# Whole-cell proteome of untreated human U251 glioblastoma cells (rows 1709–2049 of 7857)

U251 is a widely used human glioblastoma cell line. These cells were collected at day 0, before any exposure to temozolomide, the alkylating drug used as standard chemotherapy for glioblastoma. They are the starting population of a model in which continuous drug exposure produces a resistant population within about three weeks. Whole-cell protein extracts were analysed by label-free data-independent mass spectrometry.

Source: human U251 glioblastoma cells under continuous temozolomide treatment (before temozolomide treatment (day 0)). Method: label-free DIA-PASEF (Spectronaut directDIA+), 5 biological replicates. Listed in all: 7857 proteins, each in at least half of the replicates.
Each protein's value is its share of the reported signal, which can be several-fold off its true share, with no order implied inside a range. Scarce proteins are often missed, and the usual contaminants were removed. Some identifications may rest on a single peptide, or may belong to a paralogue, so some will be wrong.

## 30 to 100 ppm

| gene | accession | protein |
| --- | --- | --- |
| AAK1 | Q2M2I8 | AP2-associated protein kinase 1 |
| AARS2 | Q5JTZ9 | Alanine--tRNA ligase, mitochondrial |
| AARSD1 | Q9BTE6 | Alanyl-tRNA editing protein Aarsd1 |
| ACO1 | P21399 | Cytoplasmic aconitate hydratase |
| ACOT1 | Q86TX2 | Acyl-coenzyme A thioesterase 1 |
| ACOT13 | Q9NPJ3 | Acyl-coenzyme A thioesterase 13 |
| ACOX1 | Q15067 | Peroxisomal acyl-coenzyme A oxidase 1 |
| ACY1 | Q03154 | Aminoacylase-1 |
| ADAM10 | O14672 | Disintegrin and metalloproteinase domain-containing protein 10 |
| ADD2 | P35612 | Beta-adducin |
| ADI1 | Q9BV57 | Acireductone dioxygenase |
| AKR7A2 | O43488 | Aflatoxin B1 aldehyde reductase member 2 |
| ALDH3A2 | P51648 | Aldehyde dehydrogenase family 3 member A2 |
| ANKRD17 | O75179 | Ankyrin repeat domain-containing protein 17 |
| ANLN | Q9NQW6 | Anillin |
| AP3B1 | O00203 | AP-3 complex subunit beta-1 |
| AP3D1 | O14617 | AP-3 complex subunit delta-1 |
| AP3M1 | Q9Y2T2 | AP-3 complex subunit mu-1 |
| APLP2 | Q06481 | Amyloid beta precursor like protein 2 |
| APOL2 | Q9BQE5 | Apolipoprotein L2 |
| ARHGEF10 | O15013 | Rho guanine nucleotide exchange factor 10 |
| ASAH1 | Q13510 | Acid ceramidase |
| ATRX | P46100 | Transcriptional regulator ATRX |
| AUH | Q13825 | Methylglutaconyl-CoA hydratase, mitochondrial |
| BAG3 | O95817 | BAG family molecular chaperone regulator 3 |
| BCKDHA | P12694 | 2-oxoisovalerate dehydrogenase subunit alpha, mitochondrial |
| BCL7C | Q8WUZ0 | B-cell CLL/lymphoma 7 protein family member C |
| BTF3L4 | Q96K17 | Transcription factor BTF3 homolog 4 |
| C11orf98 | E9PRG8 | Uncharacterized protein C11orf98 |
| CARHSP1 | Q9Y2V2 | Calcium-regulated heat-stable protein 1 |
| CARM1 | Q86X55 | Histone-arginine methyltransferase CARM1 |
| CCDC124 | Q96CT7 | Coiled-coil domain-containing protein 124 |
| CCDC47 | Q96A33 | PAT complex subunit CCDC47 |
| CCDC6 | Q16204 | Coiled-coil domain-containing protein 6 |
| CCNE1 | P24864 | G1/S-specific cyclin-E1 |
| CD2AP | Q9Y5K6 | CD2-associated protein |
| CD2BP2 | O95400 | CD2 antigen cytoplasmic tail-binding protein 2 |
| CDK11B | P21127 | Cyclin-dependent kinase 11B |
| CDK5 | Q00535 | Cyclin-dependent kinase 5 |
| CDK6 | Q00534 | Cyclin-dependent kinase 6 |
| CHMP2A | O43633 | Charged multivesicular body protein 2a |
| CLN6 | Q9NWW5 | Ceroid-lipofuscinosis neuronal protein 6 |
| CLPTM1 | O96005 | Putative lipid scramblase CLPTM1 |
| CMC1 | Q7Z7K0 | COX assembly mitochondrial protein homolog |
| CMPK1 | P30085 | UMP-CMP kinase |
| CMTR1 | Q8N1G2 | Cap-specific mRNA (nucleoside-2'-O-)-methyltransferase 1 |
| CNOT1 | A5YKK6 | CCR4-NOT transcription complex subunit 1 |
| COA3 | Q9Y2R0 | Cytochrome c oxidase assembly factor 3 homolog, mitochondrial |
| CPOX | P36551 | Oxygen-dependent coproporphyrinogen-III oxidase, mitochondrial |
| CRTAP | O75718 | Cartilage-associated protein |
| CSNK2A2 | P19784 | Casein kinase II subunit alpha' |
| CTNNBL1 | Q8WYA6 | Beta-catenin-like protein 1 |
| CTNND1 | O60716 | Catenin delta-1 |
| CWF19L1 | Q69YN2 | CWF19-like protein 1 |
| CYB5R1 | Q9UHQ9 | NADH-cytochrome b5 reductase 1 |
| DBNL | Q9UJU6 | Drebrin-like protein |
| DCTN4 | Q9UJW0 | Dynactin subunit 4 |
| DDAH2 | O95865 | Putative hydrolase DDAH2 |
| DDRGK1 | Q96HY6 | DDRGK domain-containing protein 1 |
| DFFA | O00273 | DNA fragmentation factor subunit alpha |
| DHFR | P00374 | Dihydrofolate reductase |
| DHX16 | O60231 | Pre-mRNA-splicing factor ATP-dependent RNA helicase DHX16 |
| DHX37 | Q8IY37 | Probable ATP-dependent RNA helicase DHX37 |
| DIS3L2 | Q8IYB7 | DIS3-like exonuclease 2 |
| DLG1 | Q12959 | Disks large homolog 1 |
| DNAAF10 | Q96MX6 | Dynein axonemal assembly factor 10 |
| DNAAF5 | Q86Y56 | Dynein axonemal assembly factor 5 |
| DNAJC19 | Q96DA6 | Mitochondrial import inner membrane translocase subunit TIM14 |
| DNM1L | O00429 | Dynamin-1-like protein |
| DPAGT1 | Q9H3H5 | UDP-N-acetylglucosamine--dolichyl-phosphate N-acetylglucosaminephosphotransferase |
| DYNC1LI2 | O43237 | Cytoplasmic dynein 1 light intermediate chain 2 |
| DYRK1A | Q13627 | Dual specificity tyrosine-phosphorylation-regulated kinase 1A |
| ECI1 | P42126 | Enoyl-CoA delta isomerase 1, mitochondrial |
| EEF2K | O00418 | Eukaryotic elongation factor 2 kinase |
| ELAVL2 | Q12926 | ELAV-like protein 2 |
| ELOVL1 | Q9BW60 | Very long chain fatty acid elongase 1 |
| ELOVL5 | Q9NYP7 | Very long chain fatty acid elongase 5 |
| ELP3 | Q9H9T3 | Elongator complex protein 3 |
| ENO3 | P13929 | Beta-enolase |
| EPB41L3 | Q9Y2J2 | Band 4.1-like protein 3 |
| ERAL1 | O75616 | GTPase Era, mitochondrial |
| ERAP1 | Q9NZ08 | Endoplasmic reticulum aminopeptidase 1 |
| ERI3 | O43414 | ERI1 exoribonuclease 3 |
| ERLIN1 | O75477 | Erlin-1 |
| ERO1A | Q96HE7 | ERO1-like protein alpha |
| ESCO1 | Q5FWF5 | N-acetyltransferase ESCO1 |
| ESYT2 | A0FGR8 | Extended synaptotagmin-2 |
| EXOSC10 | Q01780 | Exosome complex component 10 |
| EXOSC7 | Q15024 | Exosome complex component RRP42 |
| EXOSC9 | Q06265 | Exosome complex component RRP45 |
| FAM210A | Q96ND0 | Protein FAM210A |
| FAM98A | Q8NCA5 | Protein FAM98A |
| FDXR | P22570 | NADPH:adrenodoxin oxidoreductase, mitochondrial |
| FHL1 | Q13642 | Four and a half LIM domains protein 1 |
| FHL2 | Q14192 | Four and a half LIM domains protein 2 |
| FKBP10 | Q96AY3 | Peptidyl-prolyl cis-trans isomerase FKBP10 |
| FKBP5 | Q13451 | Peptidyl-prolyl cis-trans isomerase FKBP5 |
| FLOT1 | O75955 | Flotillin-1 |
| FOXK1 | P85037 | Forkhead box protein K1 |
| GALK1 | P51570 | Galactokinase |
| GALNT7 | Q86SF2 | N-acetylgalactosaminyltransferase 7 |
| GATAD2B | Q8WXI9 | Transcriptional repressor p66-beta |
| GATD3 | P0DPI2 | Glutamine amidotransferase-like class 1 domain-containing protein 3, mitochondrial |
| GEMIN4 | P57678 | Gem-associated protein 4 |
| GID4 | Q8IVV7 | Glucose-induced degradation protein 4 homolog |
| GINS1 | Q14691 | DNA replication complex GINS protein PSF1 |
| GNA11 | P29992 | Guanine nucleotide-binding protein subunit alpha-11 |
| GNA13 | Q14344 | Guanine nucleotide-binding protein subunit alpha-13 |
| GNS | P15586 | N-acetylglucosamine-6-sulfatase |
| GOSR2 | O14653 | Golgi SNAP receptor complex member 2 |
| GPT2 | Q8TD30 | Alanine aminotransferase 2 |
| GPX1 | P07203 | Glutathione peroxidase 1 |
| GPX4 | P36969 | Phospholipid hydroperoxide glutathione peroxidase GPX4 |
| GRPEL1 | Q9HAV7 | GrpE protein homolog 1, mitochondrial |
| GSTM3 | P21266 | Glutathione S-transferase Mu 3 |
| GTF2F1 | P35269 | General transcription factor IIF subunit 1 |
| GTF3C3 | Q9Y5Q9 | General transcription factor 3C polypeptide 3 |
| HCCS | P53701 | Holocytochrome c-type synthase |
| HMBS | P08397 | Porphobilinogen deaminase |
| HMGCS1 | Q01581 | Hydroxymethylglutaryl-CoA synthase, cytoplasmic |
| HNMT | P50135 | Histamine N-methyltransferase |
| HSPB8 | Q9UJY1 | Heat shock protein beta-8 |
| IKBIP | Q70UQ0 | Inhibitor of nuclear factor kappa-B kinase-interacting protein |
| IMPDH1 | P20839 | Inosine-5'-monophosphate dehydrogenase 1 |
| IRGQ | Q8WZA9 | Immunity-related GTPase family Q protein |
| JTB | O76095 | Protein JTB |
| KDM1A | O60341 | Lysine-specific histone demethylase 1A |
| KIF4A | O95239 | Chromosome-associated kinesin KIF4A |
| LIG1 | P18858 | DNA ligase 1 |
| LIG3 | P49916 | DNA ligase 3 |
| LIMCH1 | Q9UPQ0 | LIM and calponin homology domains-containing protein 1 |
| LIN7C | Q9NUP9 | Protein lin-7 homolog C |
| LLGL1 | Q15334 | Lethal(2) giant larvae protein homolog 1 |
| LNPK | Q9C0E8 | Endoplasmic reticulum junction formation protein lunapark |
| LRRC40 | Q9H9A6 | Leucine-rich repeat-containing protein 40 |
| LRRFIP1 | Q32MZ4 | Leucine-rich repeat flightless-interacting protein 1 |
| LUC7L | Q9NQ29 | Putative RNA-binding protein Luc7-like 1 |
| LYPLA2 | O95372 | Acyl-protein thioesterase 2 |
| LYRM4 | Q9HD34 | LYR motif-containing protein 4 |
| MACROD1 | Q9BQ69 | ADP-ribose glycohydrolase MACROD1 |
| MAN1B1 | Q9UKM7 | Endoplasmic reticulum mannosyl-oligosaccharide 1,2-alpha-mannosidase |
| MAP3K4 | Q9Y6R4 | Mitogen-activated protein kinase kinase kinase 4 |
| MGST1 | P10620 | Microsomal glutathione S-transferase 1 |
| MICAL3 | Q7RTP6 | [F-actin]-monooxygenase MICAL3 |
| MOB1B/MOB1A | Q7L9L4 | MOB kinase activator 1B |
| MPST | P25325 | 3-mercaptopyruvate sulfurtransferase |
| MRPL1 | Q9BYD6 | Large ribosomal subunit protein uL1m |
| MRPL23 | Q16540 | Large ribosomal subunit protein uL23m |
| MRPL39 | Q9NYK5 | Large ribosomal subunit protein mL39 |
| MRPL4 | Q9BYD3 | Large ribosomal subunit protein uL4m |
| MRPL45 | Q9BRJ2 | Large ribosomal subunit protein mL45 |
| MRPL47 | Q9HD33 | Large ribosomal subunit protein uL29m |
| MRPL50 | Q8N5N7 | Large ribosomal subunit protein mL50 |
| MRPL54 | Q6P161 | Large ribosomal subunit protein mL54 |
| MRPL9 | Q9BYD2 | Large ribosomal subunit protein bL9m |
| MRPS15 | P82914 | Small ribosomal subunit protein uS15m |
| MRPS16 | Q9Y3D3 | Small ribosomal subunit protein bS16m |
| MRPS18A | Q9NVS2 | Large ribosomal subunit protein mL66 |
| MRPS18B | Q9Y676 | Small ribosomal subunit protein mS40 |
| MRPS2 | Q9Y399 | Small ribosomal subunit protein uS2m |
| MRPS7 | Q9Y2R9 | Small ribosomal subunit protein uS7m |
| MRTO4 | Q9UKD2 | mRNA turnover protein 4 homolog |
| MTA1 | Q13330 | Metastasis-associated protein MTA1 |
| MYCBP | Q99417 | c-Myc-binding protein |
| MYO18A | Q92614 | Unconventional myosin-XVIIIa |
| NAA50 | Q9GZZ1 | N-alpha-acetyltransferase 50 |
| NAGK | Q9UJ70 | N-acetyl-D-glucosamine kinase |
| NANS | Q9NR45 | N-acetylneuraminate-9-phosphate synthase |
| NCAPG | Q9BPX3 | Condensin complex subunit 3 |
| NDUFA13 | Q9P0J0 | NADH dehydrogenase [ubiquinone] 1 alpha subcomplex subunit 13 |
| NDUFA6 | P56556 | NADH dehydrogenase [ubiquinone] 1 alpha subcomplex subunit 6 |
| NDUFA9 | Q16795 | NADH dehydrogenase [ubiquinone] 1 alpha subcomplex subunit 9, mitochondrial |
| NDUFB2 | O95178 | NADH dehydrogenase [ubiquinone] 1 beta subcomplex subunit 2, mitochondrial |
| NDUFB4 | O95168 | NADH dehydrogenase [ubiquinone] 1 beta subcomplex subunit 4 |
| NDUFS7 | O75251 | NADH dehydrogenase [ubiquinone] iron-sulfur protein 7, mitochondrial |
| NECTIN2 | Q92692 | Nectin-2 |
| NENF | Q9UMX5 | Neudesin |
| NIPSNAP2 | O75323 | Protein NipSnap homolog 2 |
| NMT1 | P30419 | Glycylpeptide N-tetradecanoyltransferase 1 |
| NOL11 | Q9H8H0 | Nucleolar protein 11 |
| NOP14 | P78316 | Nucleolar protein 14 |
| NPC2 | P61916 | NPC intracellular cholesterol transporter 2 |
| NRDC | O43847 | Nardilysin |
| NSA2 | O95478 | Ribosome biogenesis protein NSA2 homolog |
| NSDHL | Q15738 | Sterol-4-alpha-carboxylate 3-dehydrogenase, decarboxylating |
| NT5DC3 | Q86UY8 | 5'-nucleotidase domain-containing protein 3 |
| NUDT2 | P50583 | Bis(5'-nucleosyl)-tetraphosphatase [asymmetrical] |
| NUP107 | P57740 | Nuclear pore complex protein Nup107 |
| OGT | O15294 | UDP-N-acetylglucosamine--peptide N-acetylglucosaminyltransferase 110 kDa subunit |
| ORC2 | Q13416 | Origin recognition complex subunit 2 |
| ORMDL2 | Q53FV1 | ORM1-like protein 2 |
| OTUD6B | Q8N6M0 | Deubiquitinase OTUD6B |
| PAFAH1B2 | P68402 | Platelet-activating factor acetylhydrolase IB subunit alpha2 |
| PAK1IP1 | Q9NWT1 | p21-activated protein kinase-interacting protein 1 |
| PAXX | Q9BUH6 | Protein PAXX |
| PCYT1A | P49585 | Choline-phosphate cytidylyltransferase A |
| PDCD11 | Q14690 | Protein RRP5 homolog |
| PDCD7 | Q8N8D1 | Programmed cell death protein 7 |
| PDHX | O00330 | Pyruvate dehydrogenase protein X component, mitochondrial |
| PELO | Q9BRX2 | Protein pelota homolog |
| PHF6 | Q8IWS0 | PHD finger protein 6 |
| PHIP | Q8WWQ0 | PH-interacting protein |
| PHKG2 | P15735 | Phosphorylase b kinase gamma catalytic chain, liver/testis isoform |
| PITHD1 | Q9GZP4 | PITH domain-containing protein 1 |
| PKN2 | Q16513 | Serine/threonine-protein kinase N2 |
| PKP2 | Q99959 | Plakophilin-2 |
| PLCB3 | Q01970 | 1-phosphatidylinositol 4,5-bisphosphate phosphodiesterase beta-3 |
| PLIN4 | Q96Q06 | Perilipin-4 |
| PLPBP | O94903 | Pyridoxal phosphate homeostasis protein |
| PLRG1 | O43660 | Pleiotropic regulator 1 |
| PLS1 | Q14651 | Plastin-1 |
| PML | P29590 | Protein PML |
| PMM2 | O15305 | Phosphomannomutase 2 |
| PNKP | Q96T60 | Bifunctional polynucleotide phosphatase/kinase |
| PNN | Q9H307 | Pinin |
| PNP | P00491 | Purine nucleoside phosphorylase |
| POLE4 | Q9NR33 | DNA polymerase epsilon subunit 4 |
| POLR1B | Q9H9Y6 | DNA-directed RNA polymerase I subunit RPA2 |
| POLR2A | P24928 | DNA-directed RNA polymerase II subunit RPB1 |
| POLR2B | P30876 | DNA-directed RNA polymerase II subunit RPB2 |
| POLR2F | P61218 | DNA-directed RNA polymerases I, II, and III subunit RPABC2 |
| PON2 | Q15165 | Serum paraoxonase/arylesterase 2 |
| PPP1R13B | Q96KQ4 | Apoptosis-stimulating of p53 protein 1 |
| PPP4C | P60510 | Serine/threonine-protein phosphatase 4 catalytic subunit |
| PPWD1 | Q96BP3 | Peptidylprolyl isomerase domain and WD repeat-containing protein 1 |
| PRCP | P42785 | Lysosomal Pro-X carboxypeptidase |
| PRIM2 | P49643 | DNA primase large subunit |
| PRP4K | Q13523 | Serine/threonine-protein kinase PRP4 homolog |
| PRPF3 | O43395 | U4/U6 small nuclear ribonucleoprotein Prp3 |
| PRPF31 | Q8WWY3 | U4/U6 small nuclear ribonucleoprotein Prp31 |
| PRPF38A | Q8NAV1 | Pre-mRNA-splicing factor 38A |
| PRPF4 | O43172 | U4/U6 small nuclear ribonucleoprotein Prp4 |
| PSMD14 | O00487 | 26S proteasome non-ATPase regulatory subunit 14 |
| PSME3 | P61289 | Proteasome activator complex subunit 3 |
| PTRH2 | Q9Y3E5 | Peptidyl-tRNA hydrolase 2, mitochondrial |
| PUM1 | Q14671 | Pumilio homolog 1 |
| PYCR2 | Q96C36 | Pyrroline-5-carboxylate reductase 2 |
| PYM1 | Q9BRP8 | Partner of Y14 and mago |
| RAB21 | Q9UL25 | Ras-related protein Rab-21 |
| RAB22A | Q9UL26 | Ras-related protein Rab-22A |
| RAB32 | Q13637 | Ras-related protein Rab-32 |
| RANBP3 | Q9H6Z4 | Ran-binding protein 3 |
| RAP2B | P61225 | Ras-related protein Rap-2b |
| RASSF2 | P50749 | Ras association domain-containing protein 2 |
| RAVER1 | Q8IY67 | Ribonucleoprotein PTB-binding 1 |
| RBM28 | Q9NW13 | RNA-binding protein 28 |
| RDH11 | Q8TC12 | Retinol dehydrogenase 11 |
| RGPD8/RGPD5 | O14715 | RANBP2-like and GRIP domain-containing protein 8 |
| RHOG | P84095 | Rho-related GTP-binding protein RhoG |
| ROCK2 | O75116 | Rho-associated protein kinase 2 |
| RPA1 | P27694 | Replication protein A 70 kDa DNA-binding subunit |
| RPS27 | P42677 | Small ribosomal subunit protein eS27 |
| RPS6KA4 | O75676 | Ribosomal protein S6 kinase alpha-4 |
| RRP12 | Q5JTH9 | RRP12-like protein |
| RRP9 | O43818 | U3 small nucleolar RNA-interacting protein 2 |
| RRS1 | Q15050 | Ribosome biogenesis regulatory protein homolog |
| RTRAF | Q9Y224 | RNA transcription, translation and transport factor protein |
| SART1 | O43290 | U4/U6.U5 tri-snRNP-associated protein 1 |
| SCAMP4 | Q969E2 | Secretory carrier-associated membrane protein 4 |
| SEC23B | Q15437 | Protein transport protein Sec23B |
| SEPHS1 | P49903 | Selenide, water dikinase 1 |
| SH3GLB1 | Q9Y371 | Endophilin-B1 |
| SHCBP1 | Q8NEM2 | SHC SH2 domain-binding protein 1 |
| SHMT1 | P34896 | Serine hydroxymethyltransferase, cytosolic |
| SLC25A1 | P53007 | Tricarboxylate transport protein, mitochondrial |
| SLC27A4 | Q6P1M0 | Long-chain fatty acid transport protein 4 |
| SLC30A7 | Q8NEW0 | Zinc transporter 7 |
| SLC38A3 | Q99624 | Sodium-coupled neutral amino acid transporter 3 |
| SLC4A2 | P04920 | Anion exchange protein 2 |
| SMARCA2 | P51531 | SWI/SNF-related matrix-associated actin-dependent regulator of chromatin subfamily A member 2 |
| SMARCB1 | Q12824 | SWI/SNF-related matrix-associated actin-dependent regulator of chromatin subfamily B member 1 |
| SMARCE1 | Q969G3 | SWI/SNF-related matrix-associated actin-dependent regulator of chromatin subfamily E member 1 |
| SNAP29 | O95721 | Synaptosomal-associated protein 29 |
| SNRPA | P09012 | U1 small nuclear ribonucleoprotein A |
| SNRPE | P62304 | Small nuclear ribonucleoprotein E |
| SNX4 | O95219 | Sorting nexin-4 |
| SNX5 | Q9Y5X3 | Sorting nexin-5 |
| SOD2 | P04179 | Superoxide dismutase [Mn], mitochondrial |
| SP100 | P23497 | Nuclear autoantigen Sp-100 |
| SPAG7 | O75391 | Sperm-associated antigen 7 |
| SPAG9 | O60271 | C-Jun-amino-terminal kinase-interacting protein 4 |
| SPART | Q8N0X7 | Spartin |
| SPECC1 | Q5M775 | Cytospin-B |
| SREK1 | Q8WXA9 | Splicing regulatory glutamine/lysine-rich protein 1 |
| SRRM1 | Q8IYB3 | Serine/arginine repetitive matrix protein 1 |
| SRSF11 | Q05519 | Serine/arginine-rich splicing factor 11 |
| SSB | P05455 | Lupus La protein |
| SSU72 | Q9NP77 | RNA polymerase II subunit A C-terminal domain phosphatase SSU72 |
| STAT2 | P52630 | Signal transducer and activator of transcription 2 |
| STEAP3 | Q658P3 | Metalloreductase STEAP3 |
| STK24 | Q9Y6E0 | Serine/threonine-protein kinase 24 |
| STK38L | Q9Y2H1 | Serine/threonine-protein kinase 38-like |
| STUB1 | Q9UNE7 | E3 ubiquitin-protein ligase CHIP |
| STXBP5L | Q9Y2K9 | Syntaxin-binding protein 5-like |
| SUCLA2 | Q9P2R7 | Succinate--CoA ligase [ADP-forming] subunit beta, mitochondrial |
| SUCLG1 | P53597 | Succinate--CoA ligase [ADP/GDP-forming] subunit alpha, mitochondrial |
| SUPT6H | Q7KZ85 | Transcription elongation factor SPT6 |
| SUPV3L1 | Q8IYB8 | ATP-dependent RNA helicase SUPV3L1, mitochondrial |
| SYNPO | Q8N3V7 | Synaptopodin |
| TAX1BP3 | O14907 | Tax1-binding protein 3 |
| TBC1D24 | Q9ULP9 | TBC1 domain family member 24 |
| TBL1X | O60907 | F-box-like/WD repeat-containing protein TBL1X |
| TBL2 | Q9Y4P3 | Transducin beta-like protein 2 |
| THOC1 | Q96FV9 | THO complex subunit 1 |
| TIMM8A | O60220 | Mitochondrial import inner membrane translocase subunit Tim8 A |
| TIPRL | O75663 | TIP41-like protein |
| TM9SF4 | Q92544 | Transmembrane 9 superfamily member 4 |
| TMED7 | Q9Y3B3 | Transmembrane emp24 domain-containing protein 7 |
| TMEM123 | Q8N131 | Porimin |
| TMEM258 | P61165 | Dolichyl-diphosphooligosaccharide--protein glycosyltransferase subunit TMEM258 |
| TMEM65 | Q6PI78 | Transmembrane protein 65 |
| TMT1A | Q9H8H3 | Thiol S-methyltransferase TMT1A |
| TPX2 | Q9ULW0 | Targeting protein for Xklp2 |
| TRAPPC3 | O43617 | Trafficking protein particle complex subunit 3 |
| TRIP13 | Q15645 | Pachytene checkpoint protein 2 homolog |
| TSFM | P43897 | Elongation factor Ts, mitochondrial |
| TSG101 | Q99816 | Tumor susceptibility gene 101 protein |
| TSPAN3 | O60637 | Tetraspanin-3 |
| TTC19 | Q6DKK2 | Tetratricopeptide repeat protein 19, mitochondrial |
| TXLNA | P40222 | Alpha-taxilin |
| UBA5 | Q9GZZ9 | Ubiquitin-like modifier-activating enzyme 5 |
| UBE2D2 | P62837 | Ubiquitin-conjugating enzyme E2 D2 |
| UBLCP1 | Q8WVY7 | Ubiquitin-like domain-containing CTD phosphatase 1 |
| UBR4 | Q5T4S7 | E3 ubiquitin-protein ligase UBR4 |
| UFM1 | P61960 | Ubiquitin-fold modifier 1 |
| UMPS | P11172 | Uridine 5'-monophosphate synthase |
| USP39 | Q53GS9 | Ubiquitin carboxyl-terminal hydrolase 39 |
| USP7 | Q93009 | Ubiquitin carboxyl-terminal hydrolase 7 |
| UTRN | P46939 | Utrophin |
| WDR11 | Q9BZH6 | WD repeat-containing protein 11 |
| WDR3 | Q9UNX4 | WD repeat-containing protein 3 |
| WDR70 | Q9NW82 | WD repeat-containing protein 70 |
| WDR82 | Q6UXN9 | WD repeat-containing protein 82 |
| WRNIP1 | Q96S55 | ATPase WRNIP1 |
| XPOT | O43592 | Exportin-T |
| XRCC1 | P18887 | DNA repair protein XRCC1 |
| YIPF4 | Q9BSR8 | Protein YIPF4 |
| YTHDF2 | Q9Y5A9 | YTH domain-containing family protein 2 |
| ZBTB21 | Q9ULJ3 | Zinc finger and BTB domain-containing protein 21 |
| ZMPSTE24 | O75844 | CAAX prenyl protease 1 homolog |
| ZNF326 | Q5BKZ1 | DBIRD complex subunit ZNF326 |